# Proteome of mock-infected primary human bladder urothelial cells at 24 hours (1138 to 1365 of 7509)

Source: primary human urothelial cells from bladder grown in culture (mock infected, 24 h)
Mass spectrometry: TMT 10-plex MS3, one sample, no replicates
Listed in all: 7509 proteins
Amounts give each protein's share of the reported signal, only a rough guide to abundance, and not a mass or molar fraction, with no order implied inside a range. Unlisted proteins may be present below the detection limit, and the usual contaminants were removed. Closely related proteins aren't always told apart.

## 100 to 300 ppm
Symbol	Name
AAK1	AP2-associated protein kinase 1
AASDHPPT	L-aminoadipate-semialdehyde dehydrogenase-phosphopantetheinyl transferase
ACTL6A	Actin-like protein 6A
ACY1	Aminoacylase-1
ADAM9	Disintegrin and metalloproteinase domain-containing protein 9
ADSS2	Adenylosuccinate synthetase isozyme 2
AGPS	Alkyldihydroxyacetonephosphate synthase, peroxisomal
AK3	GTP:AMP phosphotransferase AK3, mitochondrial
AKR1A1	Aldo-keto reductase family 1 member A1
AKR1C3	Aldo-keto reductase family 1 member C3
ALDOC	Fructose-bisphosphate aldolase C
ANKLE2	Ankyrin repeat and LEM domain-containing protein 2
ANLN	Anillin
AP1B1	AP-1 complex subunit beta-1
AP2A2	AP-2 complex subunit alpha-2
APOL2	Apolipoprotein L2
ARHGAP10	Rho GTPase-activating protein 10
ARHGAP21	Rho GTPase-activating protein 21
ARHGAP29	Rho GTPase-activating protein 29
ARHGDIA	Rho GDP-dissociation inhibitor 1
ARHGEF5	Rho guanine nucleotide exchange factor 5
ARIH1	E3 ubiquitin-protein ligase ARIH1
ATAD1	Outer mitochondrial transmembrane helix translocase
ATP13A1	Endoplasmic reticulum transmembrane helix translocase
ATP6V0A1	V-type proton ATPase 116 kDa subunit a 1
ATXN10	Ataxin-10
BAG3	BAG family molecular chaperone regulator 3
BAZ1A	Bromodomain adjacent to zinc finger domain protein 1A
BMS1	Ribosome biogenesis protein BMS1 homolog
BOP1	Ribosome biogenesis protein BOP1
BPNT1	3'(2'),5'-bisphosphate nucleotidase 1
CASP6	Caspase-6
CAV1	Caveolin-1
CCDC22	Coiled-coil domain-containing protein 22
CCDC88C	Protein Daple
CDCP1	CUB domain-containing protein 1
CDH3	Cadherin-3
CDV3	Protein CDV3 homolog
CEBPZ	CCAAT/enhancer-binding protein zeta
CHAMP1	Chromosome alignment-maintaining phosphoprotein 1
CHD2	Chromodomain-helicase-DNA-binding protein 2
CHMP1A	Charged multivesicular body protein 1a
CIT	Citron Rho-interacting kinase
CLUH	Clustered mitochondria protein homolog
CMAS	N-acylneuraminate cytidylyltransferase
COG1	Conserved oligomeric Golgi complex subunit 1
COPG2	Coatomer subunit gamma-2
CPNE3	Copine-3
CPSF1	Cleavage and polyadenylation specificity factor subunit 1
CPSF2	Cleavage and polyadenylation specificity factor subunit 2
CPSF3	Cleavage and polyadenylation specificity factor subunit 3
CRABP2	Cellular retinoic acid-binding protein 2
CUL4A	Cullin-4A
CUL5	Cullin-5
CYFIP2	Cytoplasmic FMR1-interacting protein 2
DBT	Lipoamide acyltransferase component of branched-chain alpha-keto acid dehydrogenase complex, mitochondrial
DDX19B	ATP-dependent RNA helicase DDX19B
DECR1	2,4-dienoyl-CoA reductase [(3E)-enoyl-CoA-producing], mitochondrial
DHRS9	Dehydrogenase/reductase SDR family member 9
DICER1	Endoribonuclease Dicer
DNAJA1	DnaJ homolog subfamily A member 1
DNM2	Dynamin-2
DOCK1	Dedicator of cytokinesis protein 1
DPCD	Protein DPCD
DYNC2H1	Cytoplasmic dynein 2 heavy chain 1
DYNLL1	Dynein light chain 1, cytoplasmic
ECH1	Delta(3,5)-Delta(2,4)-dienoyl-CoA isomerase, mitochondrial
EDC4	Enhancer of mRNA-decapping protein 4
EFHD2	EF-hand domain-containing protein D2
ESYT2	Extended synaptotagmin-2
EXOC4	Exocyst complex component 4
EXOC8	Exocyst complex component 8
F11R	Junctional adhesion molecule A
F3	Tissue factor
FADS2	Acyl-CoA 6-desaturase
FAM114A2	Protein FAM114A2
FAT2	Protocadherin Fat 2
FDFT1	Squalene synthase
FERMT1	Fermitin family homolog 1
FHL1	Four and a half LIM domains protein 1
FTSJ3	pre-rRNA 2'-O-ribose RNA methyltransferase FTSJ3
GALNT2	Polypeptide N-acetylgalactosaminyltransferase 2
GAN	Gigaxonin
GAPVD1	GTPase-activating protein and VPS9 domain-containing protein 1
GBP1	Guanylate-binding protein 1
GIT1	ARF GTPase-activating protein GIT1
GLMN	Glomulin
GPHN	Gephyrin
GTF3C1	General transcription factor 3C polypeptide 1
GTF3C4	General transcription factor 3C polypeptide 4
H2AX	Histone H2AX
H3BN98	40S ribosomal protein S15a
HMBS	Porphobilinogen deaminase
HMOX2	Heme oxygenase 2
HSD17B10	3-hydroxyacyl-CoA dehydrogenase type-2
ILK	Scaffold protein ILK
KIF15	Kinesin-like protein KIF15
KIF1B	Kinesin-like protein KIF1B
KIF1C	Kinesin-like protein KIF1C
KIF21A	Kinesin-like protein KIF21A
KIF5A	Kinesin heavy chain isoform 5A
KIZ	Centrosomal protein kizuna
KMT2A	Histone-lysine N-methyltransferase 2A
KRR1	KRR1 small subunit processome component homolog
LNPEP	Leucyl-cystinyl aminopeptidase
LPP	Lipoma-preferred partner
LUC7L3	Luc7-like protein 3
MAGED2	Melanoma-associated antigen D2
MAP1B	Microtubule-associated protein 1B
MAP7	Ensconsin
MAPRE1	Microtubule-associated protein RP/EB family member 1
MCM3AP	Germinal-center associated nuclear protein
MCM7	DNA replication licensing factor MCM7
MDN1	Midasin
MICALL2	MICAL-like protein 2
MON2	Protein MON2 homolog
MOSPD2	Motile sperm domain-containing protein 2
MPP7	MAGUK p55 subfamily member 7
MSH6	DNA mismatch repair protein Msh6
MTHFD2	Bifunctional methylenetetrahydrofolate dehydrogenase/cyclohydrolase, mitochondrial
NDUFS8	NADH dehydrogenase [ubiquinone] iron-sulfur protein 8, mitochondrial
NDUFV1	NADH dehydrogenase [ubiquinone] flavoprotein 1, mitochondrial
NIT2	Omega-amidase NIT2
NMT2	Glycylpeptide N-tetradecanoyltransferase 2
NOL11	Nucleolar protein 11
NOL6	Nucleolar protein 6
NOP16	Nucleolar protein 16
NOTCH2	Neurogenic locus notch homolog protein 2
NUCB1	Nucleobindin-1
NUCB2	Nucleobindin-2
OAS3	2'-5'-oligoadenylate synthase 3
OGT	UDP-N-acetylglucosamine--peptide N-acetylglucosaminyltransferase 110 kDa subunit
OSBPL8	Oxysterol-binding protein-related protein 8
PADI3	Protein-arginine deiminase type-3
PAK1	Serine/threonine-protein kinase PAK 1
PALM2AKAP2	PALM2-AKAP2 fusion protein
PAPSS1	Bifunctional 3'-phosphoadenosine 5'-phosphosulfate synthase 1
PATJ	InaD-like protein
PCYT1A	Choline-phosphate cytidylyltransferase A
PDPK1	3-phosphoinositide-dependent protein kinase 1
PDXK	Pyridoxal kinase
PHF3	PHD finger protein 3
PHLDB2	Pleckstrin homology-like domain family B member 2
PI4K2A	Phosphatidylinositol 4-kinase type 2-alpha
PIK3C3	Phosphatidylinositol 3-kinase catalytic subunit type 3
PLOD2	Procollagen-lysine,2-oxoglutarate 5-dioxygenase 2
PML	Protein PML
PNPLA6	Patatin-like phospholipase domain-containing protein 6
POLR3B	DNA-directed RNA polymerase III subunit RPC2
PPP1R18	Phostensin
PRPF31	U4/U6 small nuclear ribonucleoprotein Prp31
PSMA2	Proteasome subunit alpha type-2
PSMA3	Proteasome subunit alpha type-3
PSMA6	Proteasome subunit alpha type-6
PSMA7	Proteasome subunit alpha type-7
PUS7	Pseudouridylate synthase 7 homolog
QDPR	Dihydropteridine reductase
RAB6B	Ras-related protein Rab-6B
RAB7A	Ras-related protein Rab-7a
RABEP1	Rab GTPase-binding effector protein 1
RAI1	Retinoic acid-induced protein 1
RBBP6	E3 ubiquitin-protein ligase RBBP6
RBM12	RNA-binding protein 12
RBM15	RNA-binding protein 15
RCC2	Protein RCC2
RCN2	Reticulocalbin-2
REEP5	Receptor expression-enhancing protein 5
RHOC	Rho-related GTP-binding protein RhoC
RNF20	E3 ubiquitin-protein ligase BRE1A
RPL27A	Large ribosomal subunit protein uL15
RPL29	Large ribosomal subunit protein eL29
RPN2	Dolichyl-diphosphooligosaccharide--protein glycosyltransferase subunit 2
RPS26	Small ribosomal subunit protein eS26
RPS6KA3	Ribosomal protein S6 kinase alpha-3
RUFY1	RUN and FYVE domain-containing protein 1
S100A16	Protein S100-A16
SBDS	Ribosome maturation protein SBDS
SCFD1	Sec1 family domain-containing protein 1
SEC23A	Protein transport protein Sec23A
SEC24C	Protein transport protein Sec24C
SF3A3	Splicing factor 3A subunit 3
SKP1	S-phase kinase-associated protein 1
SLMAP	Sarcolemmal membrane-associated protein
SMTN	Smoothelin
SNRPD2	Small nuclear ribonucleoprotein Sm D2
SNW1	SNW domain-containing protein 1
SORD	Sorbitol dehydrogenase
SPAG1	Sperm-associated antigen 1
SRI	Sorcin
SRM	Spermidine synthase
SRSF1	Serine/arginine-rich splicing factor 1
STRN	Striatin
STUB1	E3 ubiquitin-protein ligase CHIP
SUB1	Activated RNA polymerase II transcriptional coactivator p15
SUCLG1	Succinate--CoA ligase [ADP/GDP-forming] subunit alpha, mitochondrial
SUCLG2	Succinate--CoA ligase [GDP-forming] subunit beta, mitochondrial
SUGP2	SURP and G-patch domain-containing protein 2
SUGT1	Protein SGT1 homolog
TANC1	Protein TANC1
TANC2	Protein TANC2
TAOK1	Serine/threonine-protein kinase TAO1
TBL2	Transducin beta-like protein 2
TBL3	Transducin beta-like protein 3
TFAM	Transcription factor A, mitochondrial
THADA	tRNA (32-2'-O)-methyltransferase regulator THADA
TKFC	Triokinase/FMN cyclase
TMOD3	Tropomodulin-3
TMX3	Protein disulfide-isomerase TMX3
TNPO1	Transportin-1
TP63	Tumor protein 63
TPX2	Targeting protein for Xklp2
TRIP12	E3 ubiquitin-protein ligase TRIP12
TRMT5	tRNA (guanine(37)-N(1))-methyltransferase
TXNDC9	Thioredoxin domain-containing protein 9
TXNL1	Thioredoxin-like protein 1
TXNRD1	Thioredoxin reductase 1, cytoplasmic
U2AF1	Splicing factor U2AF 35 kDa subunit
U2SURP	U2 snRNP-associated SURP motif-containing protein
UACA	Uveal autoantigen with coiled-coil domains and ankyrin repeats
UBAP2	Ubiquitin-associated protein 2
UBE2Z	Ubiquitin-conjugating enzyme E2 Z
UCHL3	Ubiquitin carboxyl-terminal hydrolase isozyme L3
VAPB	Vesicle-associated membrane protein-associated protein B/C
VAV2	Guanine nucleotide exchange factor VAV2
WDR36	WD repeat-containing protein 36
XPO5	Exportin-5
YAP1	Transcriptional coactivator YAP1
ZMPSTE24	CAAX prenyl protease 1 homolog